**E74 like ETS transcription factor 2 (ELF2), Gallus gallus**

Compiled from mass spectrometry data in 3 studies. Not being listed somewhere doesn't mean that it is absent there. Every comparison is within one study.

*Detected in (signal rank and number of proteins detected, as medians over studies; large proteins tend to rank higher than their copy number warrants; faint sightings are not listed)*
DT40 cells  no. 3200 of 6100 (1 study)

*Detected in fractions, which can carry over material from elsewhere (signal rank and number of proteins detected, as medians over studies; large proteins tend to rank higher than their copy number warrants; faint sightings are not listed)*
DT40 cells, chromatin  no. 1500 of 5700 (1 study)

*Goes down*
chondrogenic micromass cultures from chicken embryonic limb bud chondroprogenitor cells; day 6 vs day 1 of chondrogenic culture: 3-fold (n=3)